**GSK-3-binding protein FRAT2 (FRAT2), Homo sapiens**

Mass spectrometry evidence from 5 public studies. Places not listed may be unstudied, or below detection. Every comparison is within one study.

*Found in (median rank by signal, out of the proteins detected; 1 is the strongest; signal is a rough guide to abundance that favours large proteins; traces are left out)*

  prostate cancer cells	no. 4700 of 8400 (2 studies, 4600 to 4800)

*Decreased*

  human induced pluripotent stem cells differentiated into keratinocytes in culture | day 17 of differentiation vs day 0 | quantified only in Day 0 (n=5)
  human Ff-I01 iPSCs differentiated into hepatocyte-like cells in 2D culture | day 4 of differentiation vs day 0 iPSCs | 2.3x (n=2)
  human Ff-I01 iPSCs differentiated into hepatocyte-like cells in 2D culture | day 7 of differentiation vs day 0 iPSCs | 2.3x (n=3)
  human Ff-I01 iPSCs differentiated into hepatocyte-like cells in 2D culture | day 9 of differentiation vs day 0 iPSCs | 2.7x (n=3)
  human Ff-I01 iPSCs differentiated into hepatocyte-like cells in 2D culture | day 11 of differentiation vs day 0 iPSCs | 4.7x (n=3)
  human Ff-I01 iPSCs differentiated into hepatocyte-like cells in 2D culture | day 13 of differentiation vs day 0 iPSCs | 5.1x (n=3)
  human naive pluripotent stem cells differentiated in 2D culture toward trophectoderm | 2% DMSO vs N2B27 medium without DMSO | 3.3x